Proteome of human HBEC-3KT bronchial epithelial cells under 13 weeks of vehicle-only control culture (1 to 220 of 4625)

HBEC-3KT is a non-tumorigenic human bronchial epithelial cell line, immortalized with CDK4 and hTERT and grown in serum-free medium. These are the control cells of a long-term titanium dioxide nanoparticle study. They received only the particle dispersion vehicle, a dilute bovine serum albumin solution, twice a week for 13 weeks alongside the exposed cultures. Whole-cell proteins were measured by label-free LC-MS/MS.

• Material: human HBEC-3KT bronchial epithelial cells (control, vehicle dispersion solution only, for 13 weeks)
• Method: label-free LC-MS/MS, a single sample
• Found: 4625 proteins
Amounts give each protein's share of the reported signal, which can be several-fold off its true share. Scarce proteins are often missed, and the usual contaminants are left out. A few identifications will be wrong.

rank	symbol	protein name	abundance (%)
1	ACTB	Actin, cytoplasmic 1	3
2	GAPDH	Glyceraldehyde-3-phosphate dehydrogenase	2.5
3	KRT19	Keratin, type I cytoskeletal 19	2.3
4	ANXA2	Annexin A2	1.7
5	PKM	Pyruvate kinase PKM	1.6
6	MYH9	Myosin-9	1.6
7	AHNAK	Neuroblast differentiation-associated protein AHNAK	1.5
8	HSPA8	Heat shock cognate 71 kDa protein	1.4
9	ENO1	Alpha-enolase	1.4
10	PLEC	Plectin	1.3
11	TUBB4B	Tubulin beta-4B chain	1.2
12	EEF1A1/EEF1A1P5	Elongation factor 1-alpha 1	1.2
13	H4C1	Histone H4	1.2
14	TUBA1B	Tubulin alpha-1B chain	1.1
15	LDHA	L-lactate dehydrogenase A chain	1.1
16	ALDOA	Fructose-bisphosphate aldolase A	0.92
17	HSP90AA1	Heat shock protein HSP 90-alpha	0.92
18	FASN	Fatty acid synthase	0.87
19	FLNA	Filamin-A	0.84
20	PPIA	Peptidyl-prolyl cis-trans isomerase A	0.81
21	EEF2	Elongation factor 2	0.73
22	KRT7	Keratin, type II cytoskeletal 7	0.71
23	H2BC13/H2BC14/H2BC15/…	Histone H2B type 1-L	0.7
24	HSP90AB1	Heat shock protein HSP 90-beta	0.69
25	TPI1	Triosephosphate isomerase	0.6
26	SFN	14-3-3 protein sigma	0.59
27	FLNB	Filamin-B	0.56
28	PGK1	Phosphoglycerate kinase 1	0.55
29	HSP90B1	Endoplasmin	0.49
30	PRDX1	Peroxiredoxin-1	0.49
31	LMNA	Prelamin-A/C	0.48
32	ANXA1	Annexin A1	0.47
33	ACTC1/ACTG2/ACTA2	Actin, alpha cardiac muscle 1	0.45
34	ACTN1	Alpha-actinin-1	0.44
35	HSPA5	Endoplasmic reticulum chaperone BiP	0.44
36	PFN1	Profilin-1	0.43
37	KRT18	Keratin, type I cytoskeletal 18	0.42
38	EIF4A1	Eukaryotic initiation factor 4A-I	0.4
39	GSTP1	Glutathione S-transferase P	0.39
40	ATP5F1B	ATP synthase F(1) complex subunit beta, mitochondrial	0.38
41	DSP	Desmoplakin	0.36
42	H2AZ2/H2AZ1	Histone H2A.V	0.36
43	NME2	Nucleoside diphosphate kinase B	0.35
44	LDHB	L-lactate dehydrogenase B chain	0.34
45	TKT	Transketolase	0.33
46	YWHAZ	14-3-3 protein zeta/delta	0.32
47	ACTN4	Alpha-actinin-4	0.32
48	RACK1	Small ribosomal subunit protein RACK1	0.32
49	S100A2	Protein S100-A2	0.32
50	LGALS1	Galectin-1	0.31
51	HNRNPA2B1	Heterogeneous nuclear ribonucleoproteins A2/B1	0.3
52	ACTBL2	Beta-actin-like protein 2	0.3
53	MYL6	Myosin light polypeptide 6	0.28
54	ATP5F1A	ATP synthase F(1) complex subunit alpha, mitochondrial	0.27
55	SLC3A2	Amino acid transporter heavy chain SLC3A2	0.27
56	HSPD1	60 kDa heat shock protein, mitochondrial	0.27
57	CSE1L	Exportin-2	0.27
58	GPI	Glucose-6-phosphate isomerase	0.27
59	KRT8	Keratin, type II cytoskeletal 8	0.27
60	SPTAN1	Spectrin alpha chain, non-erythrocytic 1	0.27
61	NPM1	Nucleophosmin	0.26
62	SERPINB5	Serpin B5	0.26
63	AHCY	Adenosylhomocysteinase	0.26
64	VCP	Transitional endoplasmic reticulum ATPase	0.25
65	CFL1	Cofilin-1	0.24
66	AHNAK2	Protein AHNAK2	0.24
67	TPM3	Tropomyosin alpha-3 chain	0.24
68	RPL4	Large ribosomal subunit protein uL4	0.24
69	PGAM1	Phosphoglycerate mutase 1	0.24
70	NCL	Nucleolin	0.24
71	CLTC	Clathrin heavy chain 1	0.24
72	HSPA9	Stress-70 protein, mitochondrial	0.23
73	ITGB4	Integrin beta-4	0.22
74	CCT8	T-complex protein 1 subunit theta	0.22
75	DYNC1H1	Cytoplasmic dynein 1 heavy chain 1	0.22
76	RPLP2	Large ribosomal subunit protein P2	0.22
77	VDAC1	Non-selective voltage-gated ion channel VDAC1	0.22
78	HNRNPK	Heterogeneous nuclear ribonucleoprotein K	0.22
79	EIF5A/EIF5AL1	Eukaryotic translation initiation factor 5A-1	0.21
80	HSPA4	Heat shock 70 kDa protein 4	0.21
81	FSCN1	Fascin	0.21
82	RPS27A/UBA52	Ubiquitin-ribosomal protein eS31 fusion protein	0.21
83	HSPB1	Heat shock protein beta-1	0.21
84	HMGB1	High mobility group protein B1	0.2
85	RPS3	Small ribosomal subunit protein uS3	0.2
86	TAGLN2	Transgelin-2	0.19
87	P4HB	Protein disulfide-isomerase	0.19
88	PRKDC	DNA-dependent protein kinase catalytic subunit	0.19
89	RPSA	Small ribosomal subunit protein uS2	0.19
90	SPTBN1	Spectrin beta chain, non-erythrocytic 1	0.19
91	RPL7A	Large ribosomal subunit protein eL8	0.18
92	CALR	Calreticulin	0.18
93	CCT3	T-complex protein 1 subunit gamma	0.18
94	IQGAP1	Ras GTPase-activating-like protein IQGAP1	0.18
95	RAN	GTP-binding nuclear protein Ran	0.18
96	PDIA3	Protein disulfide-isomerase A3	0.18
97	H1-2	Histone H1.2	0.17
98	PLS3	Plastin-3	0.17
99	PABPC1	Polyadenylate-binding protein 1	0.17
100	ANXA5	Annexin A5	0.17
101	HNRNPU	Heterogeneous nuclear ribonucleoprotein U	0.17
102	PA2G4	Proliferation-associated protein 2G4	0.17
103	RPS8	Small ribosomal subunit protein eS8	0.17
104	HNRNPA1/HNRNPA1L2	Heterogeneous nuclear ribonucleoprotein A1	0.16
105	ACLY	ATP-citrate synthase	0.16
106	YBX1	Y-box-binding protein 1	0.16
107	H2AC14/H2AC12/H2AJ/…	Histone H2A type 1-J	0.16
108	TUBB	Tubulin beta chain	0.16
109	CANX	Calnexin	0.16
110	PPIB	Peptidyl-prolyl cis-trans isomerase B	0.16
111	EEF1G	Elongation factor 1-gamma	0.16
112	MYL12A/MYL12B/MYL9	Myosin regulatory light chain 12A	0.16
113	CCT5	T-complex protein 1 subunit epsilon	0.16
114	UBA1	Ubiquitin-like modifier-activating enzyme 1	0.15
115	TXN	Thioredoxin	0.15
116	RPS3A	Small ribosomal subunit protein eS1	0.15
117	YWHAE	14-3-3 protein epsilon	0.15
118	TUBB6	Tubulin beta-6 chain	0.15
119	RPL10A	Large ribosomal subunit protein uL1	0.15
120	HSPA1B/HSPA1A	Heat shock 70 kDa protein 1B	0.15
121	RPL7	Large ribosomal subunit protein uL30	0.14
122	GDI2	Rab GDP dissociation inhibitor beta	0.14
123	RPL5	Large ribosomal subunit protein uL18	0.14
124	XRCC6	X-ray repair cross-complementing protein 6	0.14
125	PCBP1	Poly(rC)-binding protein 1	0.13
126	HNRNPM	Heterogeneous nuclear ribonucleoprotein M	0.13
127	RPLP0/RPLP0P6	Large ribosomal subunit protein uL10	0.13
128	RPL13	Large ribosomal subunit protein eL13	0.13
129	HNRNPL	Heterogeneous nuclear ribonucleoprotein L	0.13
130	CCT6A	T-complex protein 1 subunit zeta	0.13
131	TCP1	T-complex protein 1 subunit alpha	0.13
132	EEF1D	Elongation factor 1-delta	0.13
133	MSN	Moesin	0.13
134	ANXA8L1	Annexin A8-like protein 1	0.13
135	CCT4	T-complex protein 1 subunit delta	0.13
136	RPS9	Small ribosomal subunit protein uS4	0.13
137	PYGB	Glycogen phosphorylase, brain form	0.13
138	PDLIM1	PDZ and LIM domain protein 1	0.13
139	MIF	Macrophage migration inhibitory factor	0.12
140	VCL	Vinculin	0.12
141	CCT2	T-complex protein 1 subunit beta	0.12
142	PFKP	ATP-dependent 6-phosphofructokinase, platelet type	0.12
143	CCT7	T-complex protein 1 subunit eta	0.12
144	TLN1	Talin-1	0.12
145	ALDH1A3	Retinaldehyde dehydrogenase 3	0.12
146	MDH2	Malate dehydrogenase, mitochondrial	0.11
147	HNRNPH1	Heterogeneous nuclear ribonucleoprotein H	0.11
148	MYOF	Myoferlin	0.11
149	CAP1	Adenylyl cyclase-associated protein 1	0.11
150	ARHGDIA	Rho GDP-dissociation inhibitor 1	0.11
151	SYNCRIP	Heterogeneous nuclear ribonucleoprotein Q	0.11
152	HMGCS1	Hydroxymethylglutaryl-CoA synthase, cytoplasmic	0.11
153	SERBP1	SERPINE1 mRNA-binding protein 1	0.11
154	G6PD	Glucose-6-phosphate 1-dehydrogenase	0.11
155	RPL21	Large ribosomal subunit protein eL21	0.11
156	RPL27A	Large ribosomal subunit protein uL15	0.11
157	PRDX6	Peroxiredoxin-6	0.1
158	TUBB2A	Tubulin beta-2A chain	0.1
159	PDIA4	Protein disulfide-isomerase A4	0.1
160	WDR1	WD repeat-containing protein 1	0.1
161	PCBP2	Poly(rC)-binding protein 2	0.1
162	RPS2	Small ribosomal subunit protein uS5	0.1
163	SFPQ	Splicing factor, proline- and glutamine-rich	0.1
164	RRBP1	Ribosome-binding protein 1	0.099
165	PCNA	Proliferating cell nuclear antigen	0.099
166	RPL30	Large ribosomal subunit protein eL30	0.099
167	MACROH2A1	Core histone macro-H2A.1	0.098
168	DDX39B	Spliceosome RNA helicase DDX39B	0.098
169	SQOR	Sulfide:quinone oxidoreductase, mitochondrial	0.097
170	GANAB	Neutral alpha-glucosidase AB	0.097
171	EIF4G1	Eukaryotic translation initiation factor 4 gamma 1	0.097
172	ATP2A2	Sarcoplasmic/endoplasmic reticulum calcium ATPase 2	0.096
173	DARS1	Aspartate--tRNA ligase, cytoplasmic	0.096
174	ATP1A1	Sodium/potassium-transporting ATPase subunit alpha-1	0.095
175	ALDH7A1	Alpha-aminoadipic semialdehyde dehydrogenase	0.095
176	RPS12	Small ribosomal subunit protein eS12	0.095
177	YWHAQ	14-3-3 protein theta	0.094
178	PTBP1	Polypyrimidine tract-binding protein 1	0.094
179	RPL3	Large ribosomal subunit protein uL3	0.093
180	SLC25A5	ADP/ATP translocase 2	0.093
181	RPS14	Small ribosomal subunit protein uS11	0.092
182	RPL22	Large ribosomal subunit protein eL22	0.092
183	TUBB8	Tubulin beta-8 chain	0.092
184	RPS11	Small ribosomal subunit protein uS17	0.092
185	LAMC2	Laminin subunit gamma-2	0.092
186	RPL12	Large ribosomal subunit protein uL11	0.092
187	ITGA6	Integrin alpha-6	0.091
188	RPS19	Small ribosomal subunit protein eS19	0.091
189	CTNNA1	Catenin alpha-1	0.091
190	RPL6	Large ribosomal subunit protein eL6	0.09
191	RPL27	Large ribosomal subunit protein eL27	0.09
192	H1-5	Histone H1.5	0.09
193	TRIM28	Transcription intermediary factor 1-beta	0.089
194	RPS16	Small ribosomal subunit protein uS9	0.088
195	MAP4	Microtubule-associated protein	0.088
196	RPS6	Small ribosomal subunit protein eS6	0.088
197	EIF2S3/EIF2S3B	Eukaryotic translation initiation factor 2 subunit 3	0.088
198	XRCC5	X-ray repair cross-complementing protein 5	0.088
199	LAMB3	Laminin subunit beta-3	0.088
200	RPL36	Large ribosomal subunit protein eL36	0.088
201	RPS25	Small ribosomal subunit protein eS25	0.088
202	GOT2	Aspartate aminotransferase, mitochondrial	0.087
203	DHX9	ATP-dependent RNA helicase A	0.087
204	HNRNPC	Heterogeneous nuclear ribonucleoproteins C1/C2	0.087
205	MTHFD1	C-1-tetrahydrofolate synthase, cytoplasmic	0.086
206	RTN4	Reticulon-4	0.086
207	RPL24	Large ribosomal subunit protein eL24	0.085
208	LRPPRC	Leucine-rich PPR motif-containing protein, mitochondrial	0.085
209	PPA1	Inorganic pyrophosphatase	0.084
210	PAICS	Bifunctional phosphoribosylaminoimidazole carboxylase/phosphoribosylaminoimidazole succinocarboxamide synthetase	0.084
211	PDIA6	Protein disulfide-isomerase A6	0.084
212	SND1	Staphylococcal nuclease domain-containing protein 1	0.083
213	VDAC2	Non-selective voltage-gated ion channel VDAC2	0.083
214	EIF3A	Eukaryotic translation initiation factor 3 subunit A	0.082
215	CRYBG1	Beta/gamma crystallin domain-containing protein 1	0.081
216	DDX3X/DDX3Y	ATP-dependent RNA helicase DDX3X	0.081
217	RPS4X	Small ribosomal subunit protein eS4, X isoform	0.08
218	COPA	Coatomer subunit alpha	0.08
219	PPP2R1A	Serine/threonine-protein phosphatase 2A 65 kDa regulatory subunit A alpha isoform	0.08
220	SERPINH1	Serpin H1	0.079

The epithelial character of the line shows in the simple-epithelium keratins KRT19, KRT7 and KRT18, together with desmoplakin and 14-3-3 sigma (SFN), all among the most abundant proteins. Glycolytic enzymes (GAPDH, PKM, ENO1, LDHA, ALDOA, TPI1, PGK1) and fatty acid synthase also rank near the top, which is typical of proliferating cultured cells.